CELE_K07A12.4 (Tr-type G domain-containing protein) in Caenorhabditis elegans

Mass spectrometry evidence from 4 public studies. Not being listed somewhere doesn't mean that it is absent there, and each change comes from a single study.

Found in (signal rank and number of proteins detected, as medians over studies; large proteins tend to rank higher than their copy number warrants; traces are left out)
young adult [no. 2400 of 5200 (2 studies, 1700 to 3100)]

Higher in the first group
whole adult Caenorhabditis elegans worms fed E. coli HT115 | tif-1A RNAi vs control RNAi at adult day 12 | 1.6× (n=5)

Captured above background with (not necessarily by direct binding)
antiserum co-immunoprecipitations from lysate of mixed-stage Caenorhabditis elegans worms | Hsp16.2 pull-down vs pre-immune serum control, at 20 °C | quantified only in Hsp16.2 20 °C (n=3)